PECAM1 platelet/endothelial cell adhesion molecule 1 in Equus caballus

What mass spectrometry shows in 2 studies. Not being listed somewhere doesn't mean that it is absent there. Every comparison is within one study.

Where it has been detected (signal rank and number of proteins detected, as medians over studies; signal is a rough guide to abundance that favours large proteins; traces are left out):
- superficial digital flexor tendon	no. 1100 of 4600 (1 study)
- common digital extensor tendon	no. 1100 of 3800 (1 study)
- deep digital flexor tendon	no. 1300 of 3900 (1 study)
- right atrium	no. 1600 of 4800 (1 study)
- left atrium	no. 1700 of 4500 (1 study)
- right ventricle	no. 1700 of 4600 (1 study)
- left ventricle	no. 1800 of 4500 (1 study)